== EHMT1 (Euchromatic histone lysine methyltransferase 1) in Chlorocebus sabaeus ==

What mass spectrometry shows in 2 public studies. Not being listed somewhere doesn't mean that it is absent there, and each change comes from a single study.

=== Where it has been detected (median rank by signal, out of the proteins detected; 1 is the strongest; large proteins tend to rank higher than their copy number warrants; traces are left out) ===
COS-7 cells [#3500 of 7900 (1 study)]
Vero E6 cells (Chlorocebus sabaeus with Severe acute respiratory syndrome coronavirus 2) [#3500 of 6100 (1 study)]
Vero E6 cells [#3500 of 6100 (1 study)]